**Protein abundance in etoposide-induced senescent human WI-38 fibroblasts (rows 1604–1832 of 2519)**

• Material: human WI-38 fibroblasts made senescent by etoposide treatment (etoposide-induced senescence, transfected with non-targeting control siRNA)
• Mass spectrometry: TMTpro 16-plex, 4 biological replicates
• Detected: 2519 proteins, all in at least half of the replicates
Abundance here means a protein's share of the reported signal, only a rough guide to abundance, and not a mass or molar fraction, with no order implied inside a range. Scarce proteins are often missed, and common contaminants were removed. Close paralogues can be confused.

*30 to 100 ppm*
Gene	Description
ABCD3	ATP-binding cassette sub-family D member 3
ABCF2	ATP-binding cassette sub-family F member 2
ABHD12	Lysophosphatidylserine lipase ABHD12
ACAT2	Acetyl-CoA acetyltransferase, cytosolic
ACP2	Lysosomal acid phosphatase
ADISSP	Adipose-secreted signaling protein
ADRM1	Proteasomal ubiquitin receptor ADRM1
ADSL	Adenylosuccinate lyase
AGPAT1	1-acyl-sn-glycerol-3-phosphate acyltransferase alpha
AK2	Adenylate kinase 2, mitochondrial
AKR7A2	Aflatoxin B1 aldehyde reductase member 2
ALDH6A1	Methylmalonate-semialdehyde/malonate-semialdehyde dehydrogenase [acylating], mitochondrial
ALG1	Chitobiosyldiphosphodolichol beta-mannosyltransferase
AMPD2	AMP deaminase 2
ANO10	Anoctamin-10
ANO6	Anoctamin-6
APP	Amyloid-beta precursor protein
ARHGEF12	Rho guanine nucleotide exchange factor 12
ARHGEF2	Rho guanine nucleotide exchange factor 2
ARHGEF7	Rho guanine nucleotide exchange factor 7
ARL6IP1	ADP-ribosylation factor-like protein 6-interacting protein 1
ARRB1	Beta-arrestin-1
ASCC3	Activating signal cointegrator 1 complex subunit 3
ASNS	Asparagine synthetase [glutamine-hydrolyzing]
ATP6V1D	V-type proton ATPase subunit D
ATP6V1H	V-type proton ATPase subunit H
ATXN10	Ataxin-10
AZGP1	Zinc-alpha-2-glycoprotein
B4GAT1	Beta-1,4-glucuronyltransferase 1
BCAP29	B-cell receptor-associated protein 29
BCAT2	Branched-chain-amino-acid aminotransferase, mitochondrial
BSDC1	BSD domain-containing protein 1
BST2	Bone marrow stromal antigen 2
BTF3L4	Transcription factor BTF3 homolog 4
BZW2	eIF5-mimic protein 1
C1QBP	Complement component 1 Q subcomponent-binding protein, mitochondrial
CAMK1	Calcium/calmodulin-dependent protein kinase type 1
CAVIN4	Caveolae-associated protein 4
CD2AP	CD2-associated protein
CD82	CD82 antigen
CDH6	Cadherin-6
CFAP20	Cilia- and flagella-associated protein 20
CFI	Complement factor I
CHMP3	Charged multivesicular body protein 3
CIAPIN1	Anamorsin
CKAP5	Cytoskeleton-associated protein 5
CLPTM1	Putative lipid scramblase CLPTM1
CNOT1	CCR4-NOT transcription complex subunit 1
CNPY2	Protein canopy homolog 2
CNPY3	Protein canopy homolog 3
COPS8	COP9 signalosome complex subunit 8
CPA4	Carboxypeptidase A4
CPQ	Carboxypeptidase Q
CPSF6	Cleavage and polyadenylation specificity factor subunit 6
CTBS	Di-N-acetylchitobiase
CTTNBP2NL	CTTNBP2 N-terminal-like protein
CUL3	Cullin-3
CUL5	Cullin-5
CYBC1	Cytochrome b-245 chaperone 1
CZIB	CXXC motif containing zinc binding protein
DAZAP1	DAZ-associated protein 1
DDX23	Probable ATP-dependent RNA helicase DDX23
DEGS1	Sphingolipid delta(4)-desaturase DES1
DIAPH1	Protein diaphanous homolog 1
DNAJB6	DnaJ homolog subfamily B member 6
DOCK7	Dedicator of cytokinesis protein 7
DPYD	Dihydropyrimidine dehydrogenase [NADP(+)]
DTX3L	E3 ubiquitin-protein ligase DTX3L
EDC4	Enhancer of mRNA-decapping protein 4
EIF2B1	Translation initiation factor eIF2B subunit alpha
ELOB	Elongin-B
ELOC	Elongin-C
EMC2	ER membrane protein complex subunit 2
EPS8L2	Epidermal growth factor receptor kinase substrate 8-like protein 2
EXOC2	Exocyst complex component 2
EXOC3	Exocyst complex component 3
EXOC4	Exocyst complex component 4
FMNL2	Formin-like protein 2
FNTA	Protein farnesyltransferase/geranylgeranyltransferase type-1 subunit alpha
FUS	RNA-binding protein FUS
GALM	Galactose mutarotase
GIGYF2	GRB10-interacting GYF protein 2
GIT2	ARF GTPase-activating protein GIT2
GJA1	Gap junction alpha-1 protein
GLRX	Glutaredoxin-1
GMFB	Glia maturation factor beta
GMPPA	Mannose-1-phosphate guanylyltransferase regulatory subunit alpha
GOLGB1	Golgin subfamily B member 1
GPX1	Glutathione peroxidase 1
GRN	Progranulin
GRPEL1	GrpE protein homolog 1, mitochondrial
GSTA1	Glutathione S-transferase A1
H1-3	Histone H1.3
H3C15	Histone H3.2
HADH	Hydroxyacyl-coenzyme A dehydrogenase, mitochondrial
HDGF	Hepatoma-derived growth factor
HDGFL2	Hepatoma-derived growth factor-related protein 2
HGFAC	Hepatocyte growth factor activator serine protease
HIP1	Huntingtin-interacting protein 1
HLA-G	HLA class I histocompatibility antigen, alpha chain G
HMOX1	Heme oxygenase 1
HOOK3	Protein Hook homolog 3
HSPB7	Heat shock protein beta-7
HUWE1	E3 ubiquitin-protein ligase HUWE1
IAH1	Isoamyl acetate-hydrolyzing esterase 1 homolog
KCTD12	BTB/POZ domain-containing protein KCTD12
KDELR1	ER lumen protein-retaining receptor 1
KDELR3	ER lumen protein-retaining receptor 3
KHSRP	Far upstream element-binding protein 2
KIF2A	Kinesin-like protein KIF2A
KLKB1	Plasma kallikrein
KPNA1	Importin subunit alpha-5
LAMA4	Laminin subunit alpha-4
LAMTOR2	Ragulator complex protein LAMTOR2
LAMTOR4	Ragulator complex protein LAMTOR4
LEMD2	LEM domain-containing protein 2
LOX	Protein-lysine 6-oxidase
LPCAT3	Lysophospholipid acyltransferase 5
LUC7L3	Luc7-like protein 3
MAP2	Microtubule-associated protein 2
MGAT1	Alpha-1,3-mannosyl-glycoprotein 2-beta-N-acetylglucosaminyltransferase
MRPL2	Large ribosomal subunit protein uL2m
MVD	Diphosphomevalonate decarboxylase
MYD88	Myeloid differentiation primary response protein MyD88
NAA10	N-alpha-acetyltransferase 10
NDUFS7	NADH dehydrogenase [ubiquinone] iron-sulfur protein 7, mitochondrial
NFKB2	Nuclear factor NF-kappa-B p100 subunit
NOLC1	Nucleolar and coiled-body phosphoprotein 1
NUDT21	Cleavage and polyadenylation specificity factor subunit 5
NUP205	Nuclear pore complex protein Nup205
OGN	Mimecan
OSBPL8	Oxysterol-binding protein-related protein 8
P3H4	Endoplasmic reticulum protein SC65
PCYT2	Ethanolamine-phosphate cytidylyltransferase
PEDS1	Plasmanylethanolamine desaturase 1
PEX14	Peroxisomal membrane protein PEX14
PI4K2A	Phosphatidylinositol 4-kinase type 2-alpha
PIGS	GPI-anchor transamidase component PIGS
PLA2G15	Lysosomal phospholipase A and acyltransferase
PLCD1	1-phosphatidylinositol 4,5-bisphosphate phosphodiesterase delta-1
PLEK	Pleckstrin
PLIN2	Perilipin-2
PLPP3	Phospholipid phosphatase 3
PLRG1	Pleiotropic regulator 1
PLSCR3	Phospholipid scramblase 3
PPID	Peptidyl-prolyl cis-trans isomerase D
PSMB9	Proteasome subunit beta type-9
PURB	Transcriptional regulator protein Pur-beta
QDPR	Dihydropteridine reductase
QSOX2	Sulfhydryl oxidase 2
RAB21	Ras-related protein Rab-21
RAB35	Ras-related protein Rab-35
RAB5A	Ras-related protein Rab-5A
RAB9A	Ras-related protein Rab-9A
RABGAP1	Rab GTPase-activating protein 1
RANBP2	E3 SUMO-protein ligase RanBP2
RBM12	RNA-binding protein 12
RCC1	Regulator of chromosome condensation
RDH14	Retinol dehydrogenase 14
RHOB	Rho-related GTP-binding protein RhoB
RIPK1	Receptor-interacting serine/threonine-protein kinase 1
RMDN3	Regulator of microtubule dynamics protein 3
RPA1	Replication protein A 70 kDa DNA-binding subunit
RPL31	Large ribosomal subunit protein eL31
RPS20	Small ribosomal subunit protein uS10
RPS27	Small ribosomal subunit protein eS27
RTCA	RNA 3'-terminal phosphate cyclase
RUSF1	RUS family member 1
SAR1B	Small COPII coat GTPase SAR1B
SART1	U4/U6.U5 tri-snRNP-associated protein 1
SDCBP	Syntenin-1
SDF2	Stromal cell-derived factor 2
SDF4	45 kDa calcium-binding protein
SEC16A	Protein transport protein Sec16A
SELENBP1	Methanethiol oxidase
SF3A2	Splicing factor 3A subunit 2
SF3B4	Splicing factor 3B subunit 4
SH3KBP1	SH3 domain-containing kinase-binding protein 1
SIAE	Sialate O-acetylesterase
SKP1	S-phase kinase-associated protein 1
SLC16A1	Monocarboxylate transporter 1
SLC17A5	Sialin
SLC25A11	Mitochondrial 2-oxoglutarate/malate carrier protein
SLC25A12	Electrogenic aspartate/glutamate antiporter SLC25A12, mitochondrial
SLC25A4	ADP/ATP translocase 1
SLC30A1	Proton-coupled zinc antiporter SLC30A1
SMARCC2	SWI/SNF complex subunit SMARCC2
SNRPD1	Small nuclear ribonucleoprotein Sm D1
SNRPD3	Small nuclear ribonucleoprotein Sm D3
SNRPG	Small nuclear ribonucleoprotein G
SOAT1	Sterol O-acyltransferase 1
SPATS2L	SPATS2-like protein
SPON1	Spondin-1
SQSTM1	Sequestosome-1
SRSF5	Serine/arginine-rich splicing factor 5
SSRP1	FACT complex subunit SSRP1
STAT2	Signal transducer and activator of transcription 2
STING1	Stimulator of interferon genes protein
STK39	STE20/SPS1-related proline-alanine-rich protein kinase
STOML2	Stomatin-like protein 2, mitochondrial
STRN3	Striatin-3
SUPT5H	Transcription elongation factor SPT5
SYAP1	Synapse-associated protein 1
SYNE1	Nesprin-1
SYNM	Synemin
TCERG1	Transcription elongation regulator 1
THOP1	Thimet oligopeptidase
TIAL1	Nucleolysin TIAR
TIMP1	Metalloproteinase inhibitor 1
TMED3	Transmembrane emp24 domain-containing protein 3
TMED4	Transmembrane emp24 domain-containing protein 4
TMEM205	Transmembrane protein 205
TMEM214	Transmembrane protein 214
TNFSF4	Tumor necrosis factor ligand superfamily member 4
TOM1L2	TOM1-like protein 2
TOP2B	DNA topoisomerase 2-beta
TOR1A	Torsin-1A
TRAM1	Translocating chain-associated membrane protein 1
TSNAX	Translin-associated protein X
TXNDC12	Thioredoxin domain-containing protein 12
TYMP	Thymidine phosphorylase
U2SURP	U2 snRNP-associated SURP motif-containing protein
UBFD1	Ubiquitin domain-containing protein UBFD1
USP15	Ubiquitin carboxyl-terminal hydrolase 15
VAPB	Vesicle-associated membrane protein-associated protein B/C
VCAM1	Vascular cell adhesion protein 1
WBP2	WW domain-binding protein 2
ZNF415	Zinc finger protein 415
ZRANB2	Zinc finger Ran-binding domain-containing protein 2